Tesmin (Tesmin), Rattus norvegicus

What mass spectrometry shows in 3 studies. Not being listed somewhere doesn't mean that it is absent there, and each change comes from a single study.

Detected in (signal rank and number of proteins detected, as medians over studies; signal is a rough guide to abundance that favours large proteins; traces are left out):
testis: #1500 of 4200 (2 studies, 1400 to 1600)
spermatocytes: #2700 of 4300 (1 study)

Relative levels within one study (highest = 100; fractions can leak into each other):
testis 100

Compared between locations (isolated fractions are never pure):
Rattus norvegicus | testis vs liver, both fresh frozen | quantified only in testis frozen (n=4)